Title: Telomeric repeat-binding factor (TERF2), Chlorocebus sabaeus

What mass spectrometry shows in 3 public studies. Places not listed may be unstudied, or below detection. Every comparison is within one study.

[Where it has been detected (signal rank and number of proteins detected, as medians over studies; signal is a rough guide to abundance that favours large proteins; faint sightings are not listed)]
COS-7 cells  no. 4000 of 7900 (1 study)
Vero E6 cells (Chlorocebus sabaeus with Severe acute respiratory syndrome coronavirus 2)  no. 3400 of 5300 (2 studies, 3100 to 3600)
Vero E6 cells  no. 3700 of 6100 (1 study)